# 2-Methylhippuric acid

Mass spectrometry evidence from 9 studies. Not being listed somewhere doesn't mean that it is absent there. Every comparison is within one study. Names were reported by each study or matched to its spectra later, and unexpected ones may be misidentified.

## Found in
  blood serum (Homo sapiens) | 2 studies
  urine (Mus musculus) | 2 studies
  urine (Mus musculus with Clostridium sporogenes) | 2 studies
  xenograft tumor (Homo sapiens with Mus musculus) | 1 study
  urine (Homo sapiens) | 1 study
  urine (Mus musculus with Bacteroides thetaiotaomicron with Collinsella aerofaciens with Eubacterium rectale with Parabacteroides distasonis with Edwardsiella tarda) | 1 study
  urine (Mus musculus with Bacteroides thetaiotaomicron with Collinsella aerofaciens with Eubacterium rectale with Parabacteroides distasonis with Edwardsiella tarda with Clostridium sporogenes) | 1 study
  urine (Mus musculus with Bacteroides thetaiotaomicron) | 1 study
  urine (Mus musculus with Anaerostipes sp.) | 1 study
  urine (Mus musculus with Citrobacter portucalensis) | 1 study
  liver (Mus musculus) | 1 study
  extensor digitorum longus muscle (Mus musculus) | 1 study
  soleus muscle (Mus musculus) | 1 study

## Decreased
  acute 5% CCl4 (single dose) vs olive oil control — serum of adult mice — 2-fold (n=6)
  conventional microbiota vs germ-free — urine of adult male Swiss Webster mice — 1.6-fold (n=3)